## dehydrogenase/reductase SDR family member 7C isoform X2 (XP_005669292.1) in Sus scrofa

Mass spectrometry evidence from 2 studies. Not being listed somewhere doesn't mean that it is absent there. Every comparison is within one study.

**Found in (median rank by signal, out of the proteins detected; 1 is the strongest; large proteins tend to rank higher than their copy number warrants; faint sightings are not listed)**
- triceps brachii muscle [rank 360 of 950 (1 study)]
- biceps femoris muscle [rank 360 of 910 (1 study)]
- skeletal muscle (upper arm) [rank 600 of 1600 (1 study)]
- skeletal muscle (thigh) [rank 650 of 1700 (1 study)]
- heart [rank 600 of 900 (1 study)]
- skeletal muscle [rank 870 of 1800 (2 studies, 830 to 910)]

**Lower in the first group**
- DMD exon 52 deletion vs wild type, younger than 1 week [skeletal muscle of domestic pigs]: 1.6-fold (n=4)